## hapln1b (Hyaluronan and proteoglycan link protein 1), Danio rerio [E7FBW8]

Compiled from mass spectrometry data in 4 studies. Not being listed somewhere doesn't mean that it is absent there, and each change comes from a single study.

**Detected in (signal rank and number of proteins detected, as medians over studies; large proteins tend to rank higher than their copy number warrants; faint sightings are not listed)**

- larval trunk: no. 200 of 5700 (1 study)
- larva: no. 900 of 6000 (1 study)
- heart: no. 470 of 1200 (1 study)
- atrium: no. 2300 of 5300 (1 study)
- ventricle: no. 3500 of 5000 (1 study)